Large proline-rich protein BAG6 (BAT3), Homo sapiens [A0A024RCR6]

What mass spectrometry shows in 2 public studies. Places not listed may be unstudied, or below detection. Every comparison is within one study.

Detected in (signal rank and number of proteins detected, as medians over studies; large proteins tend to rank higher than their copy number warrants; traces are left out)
- SCC61 cells: rank 710 of 3300 (1 study)
- SQ20B cells: rank 740 of 3200 (1 study)
- JSQ-3 cells: rank 940 of 3300 (1 study)

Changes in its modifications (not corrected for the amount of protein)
- S967 phosphorylation (A0A024RCR6): SCF (8 min) vs untreated [human skin-derived mast cells cultured from skin]: 1.6x lower (n=3)
- S967 phosphorylation (A0A024RCR6): SCF (30 min) vs untreated [human skin-derived mast cells cultured from skin]: 2.6x lower (n=3)
- S967 phosphorylation (A0A024RCR6): SCF (8 min) vs untreated [human skin-derived mast cells cultured from foreskin tissue]: 1.6x lower (n=3)
- S967 phosphorylation (A0A024RCR6): SCF (30 min) vs untreated [human skin-derived mast cells cultured from foreskin tissue]: 2.6x lower (n=3)